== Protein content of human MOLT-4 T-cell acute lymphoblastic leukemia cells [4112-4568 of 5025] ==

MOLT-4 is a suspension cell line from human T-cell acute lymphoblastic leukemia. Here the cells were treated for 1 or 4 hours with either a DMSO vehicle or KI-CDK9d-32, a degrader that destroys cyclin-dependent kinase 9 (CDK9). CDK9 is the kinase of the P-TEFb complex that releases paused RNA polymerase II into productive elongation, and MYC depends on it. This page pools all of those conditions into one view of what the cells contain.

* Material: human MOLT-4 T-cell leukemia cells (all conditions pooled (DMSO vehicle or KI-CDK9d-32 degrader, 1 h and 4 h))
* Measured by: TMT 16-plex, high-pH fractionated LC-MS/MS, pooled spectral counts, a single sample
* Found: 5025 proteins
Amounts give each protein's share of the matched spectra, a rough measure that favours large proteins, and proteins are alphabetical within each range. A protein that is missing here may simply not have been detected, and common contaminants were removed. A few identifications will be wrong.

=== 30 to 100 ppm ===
Gene,Accession,Description
ABCB8,Q9NUT2,Mitochondrial potassium channel ATP-binding subunit
ABHD14B,Q96IU4,Putative protein-lysine deacylase ABHD14B
ABRACL,Q9P1F3,Costars family protein ABRACL
ACBD5,Q5T8D3,Acyl-CoA-binding domain-containing protein 5
ACTR1B,P42025,Beta-centractin
ADA2,Q9NZK5,Adenosine deaminase 2
AEBP2,Q6ZN18,Zinc finger protein AEBP2
AFF1,P51825,AF4/FMR2 family member 1
AFF4,Q9UHB7,AF4/FMR2 family member 4
AKAP11,Q9UKA4,A-kinase anchor protein 11
AKT1,P31749,RAC-alpha serine/threonine-protein kinase
ALDH2,P05091,"Aldehyde dehydrogenase, mitochondrial"
AMFR,Q9UKV5,E3 ubiquitin-protein ligase AMFR
ANKRD10,Q9NXR5,Ankyrin repeat domain-containing protein 10
ANKRD13A,Q8IZ07,Ankyrin repeat domain-containing protein 13A
ANKRD44,Q8N8A2,Serine/threonine-protein phosphatase 6 regulatory ankyrin repeat subunit B
ANKRD52,Q8NB46,Serine/threonine-protein phosphatase 6 regulatory ankyrin repeat subunit C
AP4M1,O00189,AP-4 complex subunit mu-1
APTX,Q7Z2E3,Aprataxin
ARAP1,Q96P48,"Arf-GAP with Rho-GAP domain, ANK repeat and PH domain-containing protein 1"
ARFGEF2,Q9Y6D5,Brefeldin A-inhibited guanine nucleotide-exchange protein 2
ARFRP1,Q13795,ADP-ribosylation factor-related protein 1
ARHGAP9,Q9BRR9,Rho GTPase-activating protein 9
ARK2N,Q96B23,Protein ARK2N
ARL1,P40616,ADP-ribosylation factor-like protein 1
ARMH3,Q5T2E6,Armadillo-like helical domain-containing protein 3
ASPM,Q8IZT6,Abnormal spindle-like microcephaly-associated protein
ATE1,O95260,Arginyl-tRNA--protein transferase 1
ATOX1,O00244,Copper transport protein ATOX1
ATP5F1D,P30049,"ATP synthase F(1) complex subunit delta, mitochondrial"
ATP6AP2,O75787,Renin receptor
ATPAF2,Q8N5M1,ATP synthase mitochondrial F1 complex assembly factor 2
ATXN7L3B,Q96GX2,Ataxin-7-like protein 3B
BAD,Q92934,Bcl2-associated agonist of cell death
BAK1,Q16611,Bcl-2 homologous antagonist/killer
BBLN,Q9BUW7,Bublin coiled-coil protein
BCKDHB,P21953,"2-oxoisovalerate dehydrogenase subunit beta, mitochondrial"
BCL10,O95999,B-cell lymphoma/leukemia 10
BNIP2,Q12982,BCL2/adenovirus E1B 19 kDa protein-interacting protein 2
BOLA1,Q9Y3E2,BolA-like protein 1
BOLA3,Q53S33,BolA-like protein 3
BPHL,Q86WA6,Serine hydrolase BPHL
BRAF,P15056,Serine/threonine-protein kinase B-raf
BRD9,Q9H8M2,Bromodomain-containing protein 9
BRI3BP,Q8WY22,BRI3-binding protein
C19orf47,Q8N9M1,Uncharacterized protein C19orf47
C1orf198,Q9H425,Uncharacterized protein C1orf198
CAMSAP1,Q5T5Y3,Calmodulin-regulated spectrin-associated protein 1
CBFA2T3,O75081,Protein CBFA2T3
CBR3,O75828,Carbonyl reductase [NADPH] 3
CCDC102A,Q96A19,Coiled-coil domain-containing protein 102A
CCDC51,Q96ER9,Mitochondrial potassium channel
CCDC59,Q9P031,Thyroid transcription factor 1-associated protein 26
CCDC61,Q9Y6R9,Centrosomal protein CCDC61
CCDC88A,Q3V6T2,Girdin
CCP110,O43303,Centriolar coiled-coil protein of 110 kDa
CD1D,P15813,Antigen-presenting glycoprotein CD1d
CD46,P15529,Membrane cofactor protein
CDC45,O75419,Cell division control protein 45 homolog
CDKN2D,P55273,Cyclin-dependent kinase 4 inhibitor D
CDS2,O95674,Phosphatidate cytidylyltransferase 2
CENPB,P07199,Major centromere autoantigen B
CENPM,Q9NSP4,Centromere protein M
CEP44,Q9C0F1,Centrosomal protein of 44 kDa
CERS6,Q6ZMG9,Ceramide synthase 6
CETN3,O15182,Centrin-3
CFAP36,Q96G28,Cilia- and flagella-associated protein 36
CHCHD6,Q9BRQ6,MICOS complex subunit MIC25
CHCHD7,Q9BUK0,Coiled-coil-helix-coiled-coil-helix domain-containing protein 7
CHD6,Q8TD26,Chromodomain-helicase-DNA-binding protein 6
CHD7,Q9P2D1,Chromodomain-helicase-DNA-binding protein 7
CHTF8,P0CG13,Chromosome transmission fidelity protein 8 homolog
CHURC1,Q8WUH1,Protein Churchill
CIAO2A,Q9H5X1,Cytosolic iron-sulfur assembly component 2A
CLK1,P49759,Dual specificity protein kinase CLK1
COG4,Q9H9E3,Conserved oligomeric Golgi complex subunit 4
COMMD9,Q9P000,COMM domain-containing protein 9
COQ8A,Q8NI60,"Atypical kinase COQ8A, mitochondrial"
COX7A2L,O14548,"Cytochrome c oxidase subunit 7A2-like, mitochondrial"
CROCC,Q5TZA2,Rootletin
CTTNBP2NL,Q9P2B4,CTTNBP2 N-terminal-like protein
CYP20A1,Q6UW02,Cytochrome P450 20A1
CYTH1,Q15438,Cytohesin-1
DBI,P07108,Acyl-CoA-binding protein
DCAF11,Q8TEB1,DDB1- and CUL4-associated factor 11
DCAF6,Q58WW2,DDB1- and CUL4-associated factor 6
DCAKD,Q8WVC6,Dephospho-CoA kinase domain-containing protein
DCP1B,Q8IZD4,mRNA-decapping enzyme 1B
DDAH1,O94760,"N(G),N(G)-dimethylarginine dimethylaminohydrolase 1"
DDX11,Q96FC9,ATP-dependent DNA helicase DDX11
DERPC,P0CG12,Decreased expression in renal and prostate cancer protein
DHTKD1,Q96HY7,2-oxoadipate dehydrogenase complex component E1
DLG3,Q92796,Disks large homolog 3
DNAJC14,Q6Y2X3,DnaJ homolog subfamily C member 14
DOT1L,Q8TEK3,"Histone-lysine N-methyltransferase, H3 lysine-79 specific"
DPM3,Q9P2X0,Dolichol-phosphate mannosyltransferase subunit 3
DUS1L,Q6P1R4,tRNA-dihydrouridine(16/17) synthase [NAD(P)(+)]-like
DYNC1LI2,O43237,Cytoplasmic dynein 1 light intermediate chain 2
EDRF1,Q3B7T1,Erythroid differentiation-related factor 1
EHBP1L1,Q8N3D4,EH domain-binding protein 1-like protein 1
ELP6,Q0PNE2,Elongator complex protein 6
ENAH,Q8N8S7,Protein enabled homolog
ENPP4,Q9Y6X5,Bis(5'-adenosyl)-triphosphatase ENPP4
EP300,Q09472,Histone acetyltransferase p300
EPN1,Q9Y6I3,Epsin-1
ERAL1,O75616,"GTPase Era, mitochondrial"
ERCC1,P07992,DNA excision repair protein ERCC-1
ERVH48-1,M5A8F1,Suppressyn
ETNK1,Q9HBU6,Ethanolamine kinase 1
EXTL2,Q9UBQ6,Exostosin-like 2
F8A1,P23610,40-kDa huntingtin-associated protein
FAHD1,Q6P587,"Oxaloacetate tautomerase FAHD1, mitochondrial"
FAM118B,Q9BPY3,Protein FAM118B
FAM204A,Q9H8W3,Protein FAM204A
FAM221A,A4D161,Protein FAM221A
FAM3C,Q92520,Protein FAM3C
FASTKD5,Q7L8L6,"FAST kinase domain-containing protein 5, mitochondrial"
FBXL19,Q6PCT2,F-box/LRR-repeat protein 19
FBXO45,P0C2W1,F-box/SPRY domain-containing protein 1
FKBP7,Q9Y680,Peptidyl-prolyl cis-trans isomerase FKBP7
FKBPL,Q9UIM3,FK506-binding protein-like
FNBP1L,Q5T0N5,Formin-binding protein 1-like
FOCAD,Q5VW36,Focadhesin
FRA10AC1,Q70Z53,Protein FRA10AC1
FTH1,P02794,Ferritin heavy chain
FUT8,Q9BYC5,"Alpha-(1,6)-fucosyltransferase"
FYN,P06241,Tyrosine-protein kinase Fyn
GATC,O43716,"Glutamyl-tRNA(Gln) amidotransferase subunit C, mitochondrial"
GEMIN6,Q8WXD5,Gem-associated protein 6
GGA2,Q9UJY4,ADP-ribosylation factor-binding protein GGA2
GIPC1,O14908,PDZ domain-containing protein GIPC1
GK,P32189,Glycerol kinase
GLB1,P16278,Beta-galactosidase
GLIPR2,Q9H4G4,Golgi-associated plant pathogenesis-related protein 1
GMIP,Q9P107,GEM-interacting protein
GPS2,Q13227,G protein pathway suppressor 2
GSKIP,Q9P0R6,GSK3B-interacting protein
GSTM2,P28161,Glutathione S-transferase Mu 2
GTF2H4,Q92759,General transcription factor IIH subunit 4
GTPBP10,A4D1E9,GTP-binding protein 10
H2AC21,Q8IUE6,Histone H2A type 2-B
HERC4,Q5GLZ8,Probable E3 ubiquitin-protein ligase HERC4
HINT3,Q9NQE9,Adenosine 5'-monophosphoramidase HINT3
HJURP,Q8NCD3,Holliday junction recognition protein
HMG20B,Q9P0W2,SWI/SNF-related matrix-associated actin-dependent regulator of chromatin subfamily E member 1-related
HPS6,Q86YV9,BLOC-2 complex member HPS6
HS2ST1,Q7LGA3,Heparan sulfate 2-O-sulfotransferase 1
HSD17B11,Q8NBQ5,Estradiol 17-beta-dehydrogenase 11
ICE1,Q9Y2F5,Little elongation complex subunit 1
ID1,P41134,DNA-binding protein inhibitor ID-1
IFIT5,Q13325,Interferon-induced protein with tetratricopeptide repeats 5
IKZF2,Q9UKS7,Zinc finger protein Helios
IKZF3,Q9UKT9,Zinc finger protein Aiolos
IMP3,Q9NV31,U3 small nucleolar ribonucleoprotein protein IMP3
IRAK1,P51617,Interleukin-1 receptor-associated kinase 1
ITPR2,Q14571,"Inositol 1,4,5-trisphosphate-gated calcium channel ITPR2"
JAKMIP1,Q96N16,Janus kinase and microtubule-interacting protein 1
KCTD5,Q9NXV2,BTB/POZ domain-containing protein KCTD5
KDM1B,Q8NB78,Lysine-specific histone demethylase 2
KIF14,Q15058,Kinesin-like protein KIF14
KIF1B,O60333,Kinesin-like protein KIF1B
KMT2B,Q9UMN6,Histone-lysine N-methyltransferase 2B
KNOP1,Q1ED39,Lysine-rich nucleolar protein 1
KNSTRN,Q9Y448,Small kinetochore-associated protein
KPTN,Q9Y664,KICSTOR complex protein kaptin
KXD1,Q9BQD3,KxDL motif-containing protein 1
LAMTOR3,Q9UHA4,Ragulator complex protein LAMTOR3
LCLAT1,Q6UWP7,Lysocardiolipin acyltransferase 1
LNPK,Q9C0E8,Endoplasmic reticulum junction formation protein lunapark
LSM11,P83369,U7 snRNA-associated Sm-like protein LSm11
LYSMD2,Q8IV50,LysM and putative peptidoglycan-binding domain-containing protein 2
MAGED1,Q9Y5V3,Melanoma-associated antigen D1
MAN1A2,O60476,"Mannosyl-oligosaccharide 1,2-alpha-mannosidase IB"
MAN2A1,Q16706,Alpha-mannosidase 2
MAN2B1,O00754,Lysosomal alpha-mannosidase
MAP2K7,O14733,Dual specificity mitogen-activated protein kinase kinase 7
MAPK9,P45984,Mitogen-activated protein kinase 9
MARF1,Q9Y4F3,Meiosis regulator and mRNA stability factor 1
MAZ,P56270,Myc-associated zinc finger protein
MCU,Q8NE86,"Calcium uniporter protein, mitochondrial"
MDC1,Q14676,Mediator of DNA damage checkpoint protein 1
MED19,A0JLT2,Mediator of RNA polymerase II transcription subunit 19
MEF2D,Q14814,Myocyte-specific enhancer factor 2D
METTL17,Q9H7H0,"Ribosome assembly protein METTL17, mitochondrial"
MIEF1,Q9NQG6,Mitochondrial dynamics protein MIEF1
MIER3,Q7Z3K6,Mesoderm induction early response protein 3
MIF4GD,A9UHW6,MIF4G domain-containing protein
MIOS,Q9NXC5,GATOR2 complex protein MIOS
MON1B,Q7L1V2,Vacuolar fusion protein MON1 homolog B
MORC3,Q14149,MORC family CW-type zinc finger protein 3
MPRIP,Q6WCQ1,Myosin phosphatase Rho-interacting protein
MRPL33,O75394,Large ribosomal subunit protein bL33m
MRPL34,Q9BQ48,Large ribosomal subunit protein bL34m
MRPL41,Q8IXM3,Large ribosomal subunit protein mL41
MRPL43,Q8N983,Large ribosomal subunit protein mL43
MRPS11,P82912,Small ribosomal subunit protein uS11m
MRPS18B,Q9Y676,Small ribosomal subunit protein mS40
MRRF,Q96E11,"Ribosome-recycling factor, mitochondrial"
MT1X,P80297,Metallothionein-1X
MTA3,Q9BTC8,Metastasis-associated protein MTA3
MTCH1,Q9NZJ7,Mitochondrial carrier homolog 1
MTERF4,Q7Z6M4,"Transcription termination factor 4, mitochondrial"
MTFP1,Q9UDX5,Mitochondrial fission process protein 1
MTFR1L,Q9H019,Mitochondrial fission regulator 1-like
MTG2,Q9H4K7,Mitochondrial ribosome-associated GTPase 2
MTMR12,Q9C0I1,Myotubularin-related protein 12
MTNAP1,Q9BSJ5,Mitochondrial nucleoid-associated protein 1
MYBL2,P10244,Myb-related protein B
MYC,P01106,Myc proto-oncogene protein
NAA35,Q5VZE5,"N-alpha-acetyltransferase 35, NatC auxiliary subunit"
NAA38,Q9BRA0,"N-alpha-acetyltransferase 38, NatC auxiliary subunit"
NAIF1,Q69YI7,Nuclear apoptosis-inducing factor 1
NAP1L5,Q96NT1,Nucleosome assembly protein 1-like 5
NDUFA12,Q9UI09,NADH dehydrogenase [ubiquinone] 1 alpha subcomplex subunit 12
NDUFB6,O95139,NADH dehydrogenase [ubiquinone] 1 beta subcomplex subunit 6
NF1,P21359,Neurofibromin
NFKBIB,Q15653,NF-kappa-B inhibitor beta
NGDN,Q8NEJ9,Neuroguidin
NHLRC2,Q8NBF2,NHL repeat-containing protein 2
NIN,Q8N4C6,Ninein
NINJ2,Q9NZG7,Ninjurin-2
NIT1,Q86X76,Deaminated glutathione amidase
NKAP,Q8N5F7,NF-kappa-B-activating protein
NME7,Q9Y5B8,Nucleoside diphosphate kinase homolog 7
NPTN,Q9Y639,Neuroplastin
NSA2,O95478,Ribosome biogenesis protein NSA2 homolog
NUFIP1,Q9UHK0,FMR1-interacting protein NUFIP1
ORC4,O43929,Origin recognition complex subunit 4
OSBPL2,Q9H1P3,Oxysterol-binding protein-related protein 2
OSBPL5,Q9H0X9,Oxysterol-binding protein-related protein 5
OTUD5,Q96G74,OTU domain-containing protein 5
P3H1,Q32P28,Prolyl 3-hydroxylase 1
P4HA1,P13674,Prolyl 4-hydroxylase subunit alpha-1
PAGR1,Q9BTK6,PAXIP1-associated glutamate-rich protein 1
PAK1IP1,Q9NWT1,p21-activated protein kinase-interacting protein 1
PAN2,Q504Q3,PAN2-PAN3 deadenylation complex catalytic subunit PAN2
PAN3,Q58A45,PAN2-PAN3 deadenylation complex subunit PAN3
PARP2,Q9UGN5,Poly [ADP-ribose] polymerase 2
PASK,Q96RG2,PAS domain-containing serine/threonine-protein kinase
PAX6,P26367,Paired box protein Pax-6
PBX2,P40425,Pre-B-cell leukemia transcription factor 2
PCGF6,Q9BYE7,Polycomb group RING finger protein 6
PCIF1,Q9H4Z3,mRNA (2'-O-methyladenosine-N(6)-)-methyltransferase
PCTP,Q9UKL6,Phosphatidylcholine transfer protein
PDPK1,O15530,3-phosphoinositide-dependent protein kinase 1
PEX3,P56589,Peroxisomal biogenesis factor 3
PHC1,P78364,Polyhomeotic-like protein 1
PHKA1,P46020,"Phosphorylase b kinase regulatory subunit alpha, skeletal muscle isoform"
PI4KB,Q9UBF8,Phosphatidylinositol 4-kinase beta
PIAS4,Q8N2W9,E3 SUMO-protein ligase PIAS4
PISD,Q9UG56,"Phosphatidylserine decarboxylase proenzyme, mitochondrial"
PKIA,P61925,cAMP-dependent protein kinase inhibitor alpha
PKMYT1,Q99640,Membrane-associated tyrosine- and threonine-specific cdc2-inhibitory kinase
PLBD2,Q8NHP8,Putative phospholipase B-like 2
PNPO,Q9NVS9,Pyridoxine-5'-phosphate oxidase
POLR1F,Q3B726,DNA-directed RNA polymerase I subunit RPA43
POLR2J,P52435,DNA-directed RNA polymerase II subunit RPB11-a
POLR3F,Q9H1D9,DNA-directed RNA polymerase III subunit RPC6
PPP1R12C,Q9BZL4,Protein phosphatase 1 regulatory subunit 12C
PPP3R1,P63098,Calcineurin subunit B type 1
PRC1,O43663,Protein regulator of cytokinesis 1
PRKAB1,Q9Y478,5'-AMP-activated protein kinase subunit beta-1
PRKACB,P22694,cAMP-dependent protein kinase catalytic subunit beta
PRKD2,Q9BZL6,Serine/threonine-protein kinase D2
PTDSS2,Q9BVG9,Phosphatidylserine synthase 2
PTPRA,P18433,Receptor-type tyrosine-protein phosphatase alpha
PTS,Q03393,6-pyruvoyl tetrahydrobiopterin synthase
PTTG1IP,P53801,Pituitary tumor-transforming gene 1 protein-interacting protein
PUDP,Q08623,Pseudouridine-5'-phosphatase
PYURF,Q96I23,"Protein preY, mitochondrial"
Q6ZSR9,Q6ZSR9,Uncharacterized protein FLJ45252
QPRT,Q15274,Nicotinate-nucleotide pyrophosphorylase [carboxylating]
QSER1,Q2KHR3,Glutamine and serine-rich protein 1
R3HCC1,Q9Y3T6,R3H and coiled-coil domain-containing protein 1
RAB28,P51157,Ras-related protein Rab-28
RAB32,Q13637,Ras-related protein Rab-32
RAB39B,Q96DA2,Ras-related protein Rab-39B
RABGAP1L,Q5R372,Rab GTPase-activating protein 1-like
RAP2B,P61225,Ras-related protein Rap-2b
RARS2,Q5T160,"Probable arginine--tRNA ligase, mitochondrial"
RBBP9,O75884,Serine hydrolase RBBP9
RBIS,Q8N0T1,Ribosomal biogenesis factor
RBMS1,P29558,"RNA-binding motif, single-stranded-interacting protein 1"
RFX7,Q2KHR2,DNA-binding protein RFX7
RFXANK,O14593,DNA-binding protein RFXANK
RFXAP,O00287,Regulatory factor X-associated protein
RGS14,O43566,Regulator of G-protein signaling 14
RHOC,P08134,Rho-related GTP-binding protein RhoC
RHOT1,Q8IXI2,Mitochondrial Rho GTPase 1
RIGI,O95786,Antiviral innate immune response receptor RIG-I
RIPOR1,Q6ZS17,Rho family-interacting cell polarization regulator 1
RLIM,Q9NVW2,E3 ubiquitin-protein ligase RLIM
RMC1,Q96DM3,Regulator of MON1-CCZ1 complex
RMDN3,Q96TC7,Regulator of microtubule dynamics protein 3
RNF123,Q5XPI4,E3 ubiquitin-protein ligase RNF123
RNF185,Q96GF1,E3 ubiquitin-protein ligase RNF185
RNPC3,Q96LT9,RNA-binding region-containing protein 3
ROMO1,P60602,Reactive oxygen species modulator 1
RPAP2,Q8IXW5,Putative RNA polymerase II subunit B1 CTD phosphatase RPAP2
RPP40,O75818,Ribonuclease P protein subunit p40
RPS6KB1,P23443,Ribosomal protein S6 kinase beta-1
RRAS2,P62070,Ras-related protein R-Ras2
RRP7A,Q9Y3A4,Ribosomal RNA-processing protein 7 homolog A
RWDD1,Q9H446,RWD domain-containing protein 1
RWDD4,Q6NW29,RWD domain-containing protein 4
SACS,Q9NZJ4,Sacsin
SAPCD2,Q86UD0,Suppressor APC domain-containing protein 2
SARAF,Q96BY9,Store-operated calcium entry-associated regulatory factor
SASS6,Q6UVJ0,Spindle assembly abnormal protein 6 homolog
SCAPER,Q9BY12,S phase cyclin A-associated protein in the endoplasmic reticulum
SELENOH,Q8IZQ5,Selenoprotein H
SEPTIN8,Q92599,Septin-8
SFXN2,Q96NB2,Sideroflexin-2
SHC1,P29353,SHC-transforming protein 1
SIRT2,Q8IXJ6,NAD-dependent protein deacetylase sirtuin-2
SLC12A7,Q9Y666,Solute carrier family 12 member 7
SLC25A4,P12235,ADP/ATP translocase 1
SLC25A46,Q96AG3,Mitochondrial outer membrane protein SLC25A46
SLC39A14,Q15043,Metal cation symporter ZIP14
SLC44A1,Q8WWI5,Choline transporter-like protein 1
SLC7A5,Q01650,Large neutral amino acids transporter small subunit 1
SMAP1,Q8IYB5,Stromal membrane-associated protein 1
SMARCAL1,Q9NZC9,SWI/SNF-related matrix-associated actin-dependent regulator of chromatin subfamily A-like protein 1
SOAT1,P35610,Sterol O-acyltransferase 1
SOS1,Q07889,Son of sevenless homolog 1
SOX4,Q06945,Transcription factor SOX-4
SP110,Q9HB58,Sp110 nuclear body protein
SP140L,Q9H930,Nuclear body protein SP140-like protein
SPECC1L,Q69YQ0,Cytospin-A
STK17A,Q9UEE5,Serine/threonine-protein kinase 17A
STK17B,O94768,Serine/threonine-protein kinase 17B
STRN4,Q9NRL3,Striatin-4
SUPT4H1,P63272,Transcription elongation factor SPT4
SZT2,Q5T011,KICSTOR complex protein SZT2
TAB2,Q9NYJ8,TGF-beta-activated kinase 1 and MAP3K7-binding protein 2
TAF9B,Q9HBM6,Transcription initiation factor TFIID subunit 9B
TANC1,Q9C0D5,Protein TANC1
TATDN2,Q93075,3'-5' RNA nuclease TATDN2
TAX1BP3,O14907,Tax1-binding protein 3
TBC1D10B,Q4KMP7,TBC1 domain family member 10B
TBC1D10C,Q8IV04,Carabin
TBC1D24,Q9ULP9,TBC1 domain family member 24
TBCK,Q8TEA7,TBC domain-containing protein kinase-like protein
TCF25,Q9BQ70,Ribosome quality control complex subunit TCF25
TENT4B,Q8NDF8,Terminal nucleotidyltransferase 4B
TFDP2,Q14188,Transcription factor Dp-2
THAP12,O43422,52 kDa repressor of the inhibitor of the protein kinase
TIFA,Q96CG3,TRAF-interacting protein with FHA domain-containing protein A
TK1,P04183,"Thymidine kinase, cytosolic"
TLK1,Q9UKI8,Serine/threonine-protein kinase tousled-like 1
TMCO6,Q96DC7,Transmembrane and coiled-coil domain-containing protein 6
TMED4,Q7Z7H5,Transmembrane emp24 domain-containing protein 4
TMEM126A,Q9H061,Transmembrane protein 126A
TMEM30A,Q9NV96,Cell cycle control protein 50A
TMF1,P82094,TATA element modulatory factor
TMTC1,Q8IUR5,Protein O-mannosyl-transferase TMTC1
TNRC6A,Q8NDV7,Trinucleotide repeat-containing gene 6A protein
TOR1A,O14656,Torsin-1A
TP53,P04637,Cellular tumor antigen p53
TRADD,Q15628,Tumor necrosis factor receptor type 1-associated DEATH domain protein
TRAT1,Q6PIZ9,T-cell receptor-associated transmembrane adapter 1
TSC22D4,Q9Y3Q8,TSC22 domain family protein 4
TSEN15,Q8WW01,tRNA-splicing endonuclease subunit Sen15
TSEN2,Q8NCE0,tRNA-splicing endonuclease subunit Sen2
TSTD1,Q8NFU3,Thiosulfate:glutathione sulfurtransferase
TTC14,Q96N46,Tetratricopeptide repeat protein 14
TTYH3,Q9C0H2,Protein tweety homolog 3
TUSC3,Q13454,Dolichyl-diphosphooligosaccharide--protein glycosyltransferase subunit TUSC3
TUT7,Q5VYS8,Terminal uridylyltransferase 7
TWF1,Q12792,Twinfilin-1
TYW3,Q6IPR3,tRNA wybutosine-synthesizing protein 3 homolog
UBAP1,Q9NZ09,Ubiquitin-associated protein 1
UBE2A,P49459,Ubiquitin-conjugating enzyme E2 A
UBE2E1,P51965,Ubiquitin-conjugating enzyme E2 E1
UBE2G2,P60604,Ubiquitin-conjugating enzyme E2 G2
UBE2H,P62256,Ubiquitin-conjugating enzyme E2 H
UBP1,Q9NZI7,Upstream-binding protein 1
UQCR10,Q9UDW1,Cytochrome b-c1 complex subunit 9
UTP6,Q9NYH9,U3 small nucleolar RNA-associated protein 6 homolog
VAMP5,O95183,Vesicle-associated membrane protein 5
VAV3,Q9UKW4,Guanine nucleotide exchange factor VAV3
VLDLR,P98155,Very low-density lipoprotein receptor
VPS11,Q9H270,Vacuolar protein sorting-associated protein 11 homolog
XPO6,Q96QU8,Exportin-6
YTHDF3,Q7Z739,YTH domain-containing family protein 3
ZBTB14,O43829,Zinc finger and BTB domain-containing protein 14
ZBTB33,Q86T24,Transcriptional regulator Kaiso
ZC3H3,Q8IXZ2,Zinc finger CCCH domain-containing protein 3
ZFC3H1,O60293,Zinc finger C3H1 domain-containing protein
ZNF100,Q8IYN0,Zinc finger protein 100
ZNF184,Q99676,Zinc finger protein 184
ZNF22,P17026,Zinc finger protein 22
ZNF3,P17036,Zinc finger protein 3
ZNF335,Q9H4Z2,Zinc finger protein 335
ZNF346,Q9UL40,Zinc finger protein 346
ZNF407,Q9C0G0,Zinc finger protein 407
ZNF417,Q8TAU3,Zinc finger protein 417
ZNF48,Q96MX3,Zinc finger protein 48
ZNF526,Q8TF50,Zinc finger protein 526
ZNF562,Q6V9R5,Zinc finger protein 562
ZNF580,Q9UK33,Zinc finger protein 580
ZNF581,Q9P0T4,Zinc finger protein 581
ZNF593,O00488,Zinc finger protein 593
ZNF644,Q9H582,Zinc finger protein 644
ZNF691,Q5VV52,Zinc finger protein 691
ZNF84,P51523,Zinc finger protein 84
ZNHIT3,Q15649,Zinc finger HIT domain-containing protein 3

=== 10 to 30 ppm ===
Gene,Protein id,Protein name
ABCB10,Q9NRK6,"ATP-binding cassette sub-family B member 10, mitochondrial"
AHCYL2,Q96HN2,Adenosylhomocysteinase 3
ARHGAP32,A7KAX9,Rho GTPase-activating protein 32
ARPP19,P56211,cAMP-regulated phosphoprotein 19
BLOC1S5,Q8TDH9,Biogenesis of lysosome-related organelles complex 1 subunit 5
BSDC1,Q9NW68,BSD domain-containing protein 1
CAMK2D,Q13557,Calcium/calmodulin-dependent protein kinase type II subunit delta
CNTRL,Q7Z7A1,Centriolin
CSNK1E,P49674,Casein kinase I isoform epsilon
DCAF16,Q9NXF7,DDB1- and CUL4-associated factor 16
DIAPH3,Q9NSV4,Protein diaphanous homolog 3
FBRSL1,Q9HCM7,Fibrosin-1-like protein
GOPC,Q9HD26,Golgi-associated PDZ and coiled-coil motif-containing protein
INTS9,Q9NV88,Integrator complex subunit 9
ISYNA1,Q9NPH2,Inositol-3-phosphate synthase 1
JPH1,Q9HDC5,Junctophilin-1
KCTD10,Q9H3F6,BTB/POZ domain-containing adapter for CUL3-mediated RhoA degradation protein 3
KLF12,Q9Y4X4,Krueppel-like factor 12
LIN7C,Q9NUP9,Protein lin-7 homolog C
LYRM2,Q9NU23,LYR motif-containing protein 2
MAP2K3,P46734,Dual specificity mitogen-activated protein kinase kinase 3
MFSD6,Q6ZSS7,Major facilitator superfamily domain-containing protein 6
MMP24OS,A0A0U1RRL7,Protein MMP24OS
N4BP2L2,Q92802,NEDD4-binding protein 2-like 2
NBEA,Q8NFP9,Neurobeachin
PAG1,Q9NWQ8,Phosphoprotein associated with glycosphingolipid-enriched microdomains 1
PDLIM7,Q9NR12,PDZ and LIM domain protein 7
PLEKHA5,Q9HAU0,Pleckstrin homology domain-containing family A member 5
POT1,Q9NUX5,Protection of telomeres protein 1
PPP2CB,P62714,Serine/threonine-protein phosphatase 2A catalytic subunit beta isoform
PRMT7,Q9NVM4,Protein arginine N-methyltransferase 7
RAB4B,P61018,Ras-related protein Rab-4B
RAP1A,P62834,Ras-related protein Rap-1A
RIMOC1,A6NDU8,RAB7A-interacting MON1-CCZ1 complex subunit 1
RPL36AL,Q969Q0,Ribosomal protein eL42-like
SCPEP1,Q9HB40,Retinoid-inducible serine carboxypeptidase
SEL1L,Q9UBV2,Protein sel-1 homolog 1
SLC35A4,L0R6Q1,SLC35A4 upstream open reading frame protein
SNX15,Q9NRS6,Sorting nexin-15
STK24,Q9Y6E0,Serine/threonine-protein kinase 24
TBC1D13,Q9NVG8,TBC1 domain family member 13
TBC1D23,Q9NUY8,TBC1 domain family member 23
TLE5,Q08117,TLE family member 5
TRAPPC5,Q8IUR0,Trafficking protein particle complex subunit 5
TRBV10-3,A0A0K0K1G6,T cell receptor beta variable 10-3
UCK1,Q9HA47,Uridine-cytidine kinase 1
USF1,P22415,Upstream stimulatory factor 1
WDR54,Q9H977,WD repeat-containing protein 54
ZNF277,Q9NRM2,Zinc finger protein 277
ZNF362,Q5T0B9,Zinc finger protein 362